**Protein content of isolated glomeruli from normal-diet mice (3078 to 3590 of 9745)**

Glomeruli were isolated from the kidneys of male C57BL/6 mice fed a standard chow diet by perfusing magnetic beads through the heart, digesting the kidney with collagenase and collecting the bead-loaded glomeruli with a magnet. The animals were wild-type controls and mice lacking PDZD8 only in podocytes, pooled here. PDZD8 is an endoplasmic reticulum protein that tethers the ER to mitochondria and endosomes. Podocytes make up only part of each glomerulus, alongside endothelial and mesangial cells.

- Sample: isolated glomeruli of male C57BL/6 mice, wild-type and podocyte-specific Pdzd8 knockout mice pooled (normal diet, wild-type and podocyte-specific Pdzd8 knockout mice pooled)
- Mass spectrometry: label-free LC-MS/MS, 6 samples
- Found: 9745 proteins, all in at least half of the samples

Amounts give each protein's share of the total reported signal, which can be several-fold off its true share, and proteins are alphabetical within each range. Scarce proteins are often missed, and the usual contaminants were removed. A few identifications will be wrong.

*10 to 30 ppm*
Aamdc [Q8R0P4]; Abca2 [P41234]; Abraxas2 [Q3TCJ1]; Acaa1a [Q921H8]; Acbd5 [Q5XG73]; Adamts5 [Q9R001]; Adgre5 [Q9Z0M6]; Adgrf5 [G5E8Q8]; Adgrl2 [Q8JZZ7]; Adpgk [Q8VDL4]; Aebp1 [Q640N1]; Afg1l [Q3V384]; Agxt2 [Q3UEG6]; Aifm2 [Q8BUE4]; Akap10 [O88845]; Akr1c19 [G3X9Y6]; Alg10b [Q3UGP8]; Alg5 [Q9DB25]; Alyref [O08583]; Anapc5 [Q8BTZ4].
Anapc7 [Q9WVM3]; Ap1s1 [P61967]; Ap3s1 [Q9DCR2]; Apaf1 [O88879]; Aplp2 [Q06335]; Appl2 [Q8K3G9]; Arap2 [Q8BZ05]; Arb2a [Q3TNH5]; Arf4 [P61750]; Arfgap3 [Q9D8S3]; Arfgef3 [Q3UGY8]; Arhgap12 [Q8C0D4]; Arhgap21 [Q6DFV3]; Arhgdib [Q61599]; Arhgef10 [Q8C033]; Arhgef10l [A2AWP8]; Arih1 [Q9Z1K5]; Asb6 [Q91ZU1]; Asrgl1 [Q8C0M9]; Atg16l1 [Q8C0J2].
Atp13a3 [Q5XF89]; Atp2c1 [Q80XR2]; Atp6v0a4 [Q920R6]; Atxn2 [O70305]; Bcap29 [Q61334]; Bckdhb [Q6P3A8]; Bcr [Q6PAJ1]; Bcs1l [Q9CZP5]; Bdh2 [Q8JZV9]; Bgn [P28653]; Bptf [A2A654]; Brd1 [G5E8P1]; Brd2 [Q7JJ13]; Bud13 [Q8R149]; Bzw2 [Q91VK1]; Carnmt1 [Q80UY1]; Casp7 [P97864]; Cavin3 [Q91VJ2]; Cbr4 [Q91VT4]; Cc2d1a [Q8K1A6].
Ccdc141 [E9Q8Q6]; Ccdc88a [Q5SNZ0]; Ccdc9 [Q8VC31]; Cd55 [Q61475]; Cd5l [Q9QWK4]; Cdc42ep4 [Q9JM96]; Cdk4 [P30285]; Cdk5 [P49615]; Cdkl5 [Q3UTQ8]; Cdkn1b [P46414]; Cenpv [Q9CXS4]; Cep170 [Q6A065]; Cers6 [Q8C172]; Chchd6 [Q91VN4]; Chd6 [A3KFM7]; Chil3 [O35744]; Chmp2b [Q8BJF9]; Chordc1 [Q9D1P4]; Chpt1 [Q8C025]; Chtop [Q9CY57].
Cirbp [P60824]; Clmn [Q8C5W0]; Cmtm7 [Q9ESD6]; Cnot10 [Q8BH15]; Cnot11 [Q9CWN7]; Cnot3 [Q8K0V4]; Cog2 [Q921L5]; Cog4 [Q8R1U1]; Cog6 [Q8R3I3]; Col12a1 [Q60847]; Commd7 [Q8BG94]; Commd9 [Q8K2Q0]; Cpne8 [Q9DC53]; Cpt1b [Q924X2]; Crtap [Q9CYD3]; Cryzl2 [Q3UNZ8]; Cst3 [P21460]; Ctcf [Q61164]; Ctdspl2 [Q8BG15]; Ctif [Q6PEE2].
Ctnna2 [Q61301]; Cwc22 [Q8C5N3]; Cyfip2 [Q5SQX6]; Cyp2e1 [Q05421]; Cyp2j5 [O54749]; Dab2ip [Q3UHC7]; Dagla [Q6WQJ1]; Dapk3 [O54784]; Dcaf11 [Q91VU6]; Dcakd [Q8BHC4]; Dcxr [Q91X52]; Ddi2 [A2ADY9]; Ddx41 [Q91VN6]; Def6 [Q8C2K1]; Dennd2b [Q924W7]; Dennd5b [A2RSQ0]; Dhx8 [A2A4P0]; Dlg3 [P70175]; Dmtn [Q9WV69]; Dnaja4 [Q9JMC3].
Dnajb12 [Q9QYI4]; Dnajc2 [P54103]; Dnajc9 [Q91WN1]; Dnm1 [P39053]; Dop1b [Q3UHQ6]; Dstyk [Q6XUX1]; Ece1 [Q4PZA2]; Eci2 [Q9WUR2]; Ecsit [Q9QZH6]; Edem3 [Q2HXL6]; Eef1e1 [Q9D1M4]; Egf [P01132]; Eif2b4 [Q61749]; Elp2 [Q91WG4]; Emc4 [Q9CZX9]; Enpp4 [Q8BTJ4]; Epn1 [Q80VP1]; Ercc4 [Q9QZD4]; Ergic3 [Q9CQE7]; Evi5 [P97366].
Exoc3l4 [Q6DIA2]; Exoc6 [Q8R313]; Exosc9 [Q9JHI7]; Fabp3 [P11404]; Fam120c [Q8C3F2]; Fam136a [Q9CR98]; Fam177a1 [Q8BR63]; Fam98c [E9PYD1]; Fbxo38 [Q8BMI0]; Fdxr [Q61578]; Fer [P70451]; Fgb [Q8K0E8]; Fgd4 [Q91ZT5]; Fkbp10 [Q61576]; Flrt2 [Q8BLU0]; Flt1 [P35969]; Fndc3a [Q8BX90]; Foxc2 [Q61850]; Frmd8 [Q3UFK8]; Fto [Q8BGW1].
Gabpa [Q00422]; Galm [Q8K157]; Galns [Q571E4]; Galt [Q03249]; Gas7 [Q60780]; Gba1 [P17439]; Gcat [O88986]; Gcc2 [Q8CHG3]; Gfm2 [Q8R2Q4]; Gfpt1 [P47856]; Gfus [P23591]; Gigyf1 [Q99MR1]; Gigyf2 [Q6Y7W8]; Gltp [Q9JL62]; Glul [P15105]; Gmppa [Q922H4]; Gnpnat1 [Q9JK38]; Golga1 [Q9CW79]; Gosr1 [O88630]; Grpel1 [Q99LP6].
Gspt1 [Q8R050]; Gtf3c2 [Q8BL74]; Gtf3c3 [Q3TMP1]; Guk1 [Q64520]; H2-T23 [P06339]; Hbs1l [Q69ZS7]; Herc2 [Q4U2R1]; Hexa [P29416]; Hgd [O09173]; Hmcn1 [D3YXG0]; Hnmt [Q91VF2]; Hsd11b1 [P50172]; Hspa13 [Q8BM72]; Hspa14 [Q99M31]; Hspbp1 [Q99P31]; Htra1 [Q9R118]; Hykk [Q5U5V2]; Ifih1 [Q8R5F7]; Ift56 [Q8BS45]; Iigp1 [Q9QZ85].
Ik [Q9Z1M8]; Il6st [Q00560]; Ilkap [Q8R0F6]; Inmt [P40936]; Inpp1 [P49442]; Ints10 [Q8K2A7]; Ints11 [Q9CWS4]; IntS13 [Q8QZV7]; Ints4 [Q8CIM8]; Itm2c [Q91VK4]; Kdm3b [Q6ZPY7]; Kdsr [Q6GV12]; Kif3a [P28741]; Kif7 [B7ZNG0]; Kifbp [Q6ZPU9]; L2hgdh [Q91YP0]; Lactb [Q9EP89]; Lamp2 [P17047]; Lats2 [Q7TSJ6]; Letmd1 [Q924L1].
Lipa [Q9Z0M5]; Lmf1 [Q3U3R4]; Lnpk [Q7TQ95]; Lpin2 [Q99PI5]; Lrrfip2 [Q91WK0]; Lsm12 [Q9D0R8]; Lsm4 [Q9QXA5]; Lsm6 [P62313]; Man1b1 [A2AJ15]; Maob [Q8BW75]; Map2k2 [Q63932]; Map4k2 [Q61161]; Map4k3 [Q99JP0]; Mapk8ip3 [Q9ESN9]; Mapkapk2 [P49138]; Marchf5 [Q3KNM2]; Marcksl1 [P28667]; Mark3 [Q03141]; Mavs [Q8VCF0]; Mcrip1 [Q3UGS4].
Me3 [Q8BMF3]; Med14 [A2ABV5]; Metap1 [Q8BP48]; Mettl6 [Q8BVH9]; Mib2 [Q8R516]; Micu2 [Q8CD10]; Mien1 [Q9CQ86]; Mindy1 [Q76LS9]; Mink1 [Q9JM52]; Mios [Q8VE19]; Mlkl [Q9D2Y4]; Mlycd [Q99J39]; Mob2 [Q8VI63]; Mpdz [Q8VBX6]; Mpst [Q99J99]; Mroh1 [E0CZ22]; Msh6 [P54276]; Mtmr10 [Q7TPM9]; Mtmr12 [Q80TA6]; Mtmr3 [Q8K296].
Myct1 [Q8R411]; Myo3b [Q1EG27]; Myo9a [Q8C170]; Naa50 [Q6PGB6]; Nacc1 [Q7TSZ8]; Nadk2 [Q8C5H8]; Naglu [O88325]; Nars2 [Q8BGV0]; Nasp [Q99MD9]; Natd1 [Q9DBW3]; Ndrg2 [Q9QYG0]; Ndufaf1 [Q9CWX2]; Ndufaf4 [Q9D1H6]; Ndufs6 [P52503]; Nfu1 [Q9QZ23]; Nhsl3 [A2A7S8]; Nipsnap1 [O55125]; Nkrf [Q8BY02]; Nrbp2 [Q91V36]; Nsdhl [Q9R1J0].
Nt5dc1 [Q8C5P5]; Nudcd1 [Q6PIP5]; Nudcd3 [Q8R1N4]; Nudt9 [Q8BVU5]; Nufip2 [Q5F2E7]; Nup35 [Q8R4R6]; Nup62 [Q63850]; Nvl [Q9DBY8]; Oard1 [Q8R5F3]; Oga [Q9EQQ9]; Ogfr [Q99PG2]; Osbpl11 [Q8CI95]; Osgep [Q8BWU5]; P2rx1 [P51576]; P3h2 [Q8CG71]; P4ha1 [Q60715]; Pabpn1 [Q8CCS6]; Pafah1b2 [Q61206]; Pafah2 [Q8VDG7]; Pah [P16331].
Palm [Q9Z0P4]; Pan2 [Q8BGF7]; Pan3 [Q640Q5]; Parn [Q8VDG3]; Parp3 [Q3ULW8]; Pcid2 [Q8BFV2]; Pck1 [Q9Z2V4]; Pcmtd1 [P59913]; Pcyt2 [Q922E4]; Pdcd11 [Q6NS46]; Pde4dip [Q80YT7]; Pde6d [O55057]; Pdk3 [Q922H2]; Pdlim4 [P70271]; Pdp1 [Q3UV70]; Pdzd11 [Q9CZG9]; Pdzd8 [B9EJ80]; Pdzk1ip1 [Q9CQH0]; Pef1 [Q8BFY6]; Pelo [Q80X73].
Pex1 [Q5BL07]; Pex14 [Q9R0A0]; Pex5 [O09012]; Pfn2 [Q9JJV2]; Pgam5 [Q8BX10]; Pgghg [Q8BP56]; Pgm2l1 [Q8CAA7]; Pgm5 [Q8BZF8]; Phf3 [B2RQG2]; Phka2 [Q8BWJ3]; Pkd2 [O35245]; Plbd2 [Q3TCN2]; Pld3 [O35405]; Plekho1 [Q9JIY0]; Plrg1 [Q922V4]; Plvap [Q91VC4]; Plxna1 [P70206]; Plxna2 [P70207]; Pnpo [Q91XF0]; Pnpt1 [Q8K1R3].
Pofut1 [Q91ZW2]; Pofut2 [Q8VHI3]; Poldip2 [Q91VA6]; Polr2e [Q80UW8]; Polr2g [P62488]; Polr2h [Q923G2]; Ppic [P30412]; Ppie [Q9QZH3]; Ppif [Q99KR7]; Ppih [Q9D868]; Ppm1b [P36993]; Ppm1h [Q3UYC0]; Ppox [P51175]; Ppp1r10 [Q80W00]; Ppp1r13b [Q62415]; Ppp4r1 [Q8K2V1]; Prelp [Q9JK53]; Prkaa2 [Q8BRK8]; Prkab1 [Q9R078]; Prkaca [P05132].
Prkch [P23298]; Prpsap1 [Q9D0M1]; Prpsap2 [Q8R574]; Prr14 [Q7TPN9]; Prrc1 [Q3UPH1]; Prrc2b [Q7TPM1]; Psd3 [Q2PFD7]; Psmb3 [Q9R1P1]; Ptcd3 [Q14C51]; Pth1r [P41593]; Ptpre [P49446]; Ptprg [Q05909]; Pts [Q9R1Z7]; Pum2 [Q80U58]; Pum3 [Q8BKS9]; Pxk [Q8BX57]; Q91WE4 (UPF0729 protein C18orf32 homolog); Qrich1 [Q3UA37]; Rab11fip1 [Q9D620]; Rab23 [P35288].
Rab31 [Q921E2]; Rab9a [Q9R0M6]; Rabgef1 [Q9JM13]; Rapgef1 [Q3UHC1]; Rapgef2 [Q8CHG7]; Rars2 [Q3U186]; Rasa2 [P58069]; Rasl11a [Q6IMB1]; Rb1cc1 [Q9ESK9]; Rbck1 [Q9WUB0]; Rbm17 [Q8JZX4]; Rbm27 [Q5SFM8]; Rbm6 [S4R1W5]; Rbsn [Q80Y56]; Reep3 [Q99KK1]; Rer1 [Q9CQU3]; Rexo2 [Q9D8S4]; Rgs3 [Q9DC04]; Rin2 [Q9D684]; Rmc1 [Q8VC42].
Rnf113a2 [Q14B01]; Rnf114 [Q9ET26]; Robo1 [O89026]; Rpap3 [Q9D706]; Rpl32 [P62911]; Rps15 [P62843]; Rragc [Q99K70]; Rsbn1l [D3Z0K6]; Saraf [Q8R3Q0]; Scamp1 [Q8K021]; Scfd2 [Q8BTY8]; Scpep1 [Q920A5]; Sec14l2 [Q99J08]; Sec24a [Q3U2P1]; Selenoo [Q9DBC0]; Senp7 [Q8BUH8]; Septin6 [Q9R1T4]; Serinc3 [Q9QZI9]; Serpina3k [P07759]; Serpinb9b [Q9DAV6].
Sfxn2 [Q925N2]; Sfxn5 [Q925N0]; Sgip1 [Q8VD37]; Sh3rf1 [Q69ZI1]; Sh3tc1 [G3X9F6]; Slc38a10 [Q5I012]; Slc9a1 [Q61165]; Smg6 [P61406]; Smurf2 [A2A5Z6]; Snrpg [P62309]; Sort1 [Q6PHU5]; Sos1 [Q62245]; Spata13 [Q5DU57]; Spen [Q62504]; Spg21 [Q9CQC8]; Spryd4 [Q91WK1]; Srcap [A0A087WQ44]; Srsf10 [Q9R0U0]; Ssh3 [Q8K330]; St3gal1 [P54751].
Stim2 [P83093]; Stk38l [Q7TSE6]; Stk4 [Q9JI11]; Strbp [Q91WM1]; Suox [Q8R086]; Supv3l1 [Q80YD1]; Syap1 [Q9D5V6]; Syde2 [E9PUP1]; Syne3 [Q4FZC9]; Synj2bp [Q9D6K5]; Taf4 [E9QAP7]; Tapt1 [Q4VBD2]; Tax1bp1 [Q3UKC1]; Tbc1d13 [Q8R3D1]; Tbc1d24 [Q3UUG6]; Tbce [Q8CIV8]; Tbck [Q8BM85]; Thoc6 [Q5U4D9]; Thumpd3 [P97770]; Timm13 [P62075].
Timm8a1 [Q9WVA2]; Tjap1 [Q9DCD5]; Tm9sf4 [Q8BH24]; Tmem106b [Q80X71]; Tmem109 [Q3UBX0]; Tmem11 [Q8BK08]; Tmem126a [Q9D8Y1]; Tnfaip8 [Q921Z5]; Tnrc6b [Q8BKI2]; Top3b [Q9Z321]; Tradd [Q3U0V2]; Trappc1 [Q5NCF2]; Trappc10 [Q3TLI0]; Trappc13 [Q3TIR1]; Trappc6b [Q9D289]; Tspan2 [Q922J6]; Tubgcp3 [P58854]; U2af1 [Q9D883]; Ube2q1 [Q7TSS2]; Ubl5 [Q9EPV8].
Ubr3 [Q5U430]; Ubxn6 [Q99PL6]; Ugt3a1 [Q3UP75]; Umps [P13439]; Uqcrh [P99028]; Ushbp1 [Q8R370]; Usp25 [P57080]; Usp48 [Q3V0C5]; Uvrag [Q8K245]; Vipas39 [Q8BGQ1]; Vps13d [B1ART2]; Vps53 [Q8CCB4]; Vrk1 [Q80X41]; Wapl [Q65Z40]; Wdr18 [Q4VBE8]; Wdr43 [Q6ZQL4]; Wdr45b [Q9CR39]; Wdr47 [Q8CGF6]; Wdr6 [Q99ME2]; Wdr81 [Q5ND34].
Wdr82 [Q8BFQ4]; Wls [Q6DID7]; Wtip [Q7TQJ8]; Wwp2 [Q9DBH0]; Yme1l1 [O88967]; Zc3h14 [Q8BJ05]; Zc3h18 [Q0P678]; Zdhhc5 [Q8VDZ4]; Zfp36l1 [P23950]; Zfyve16 [Q80U44]; Zhx2 [Q8C0C0]; Zmynd8 [A2A484]; Znf706 [Q9D115].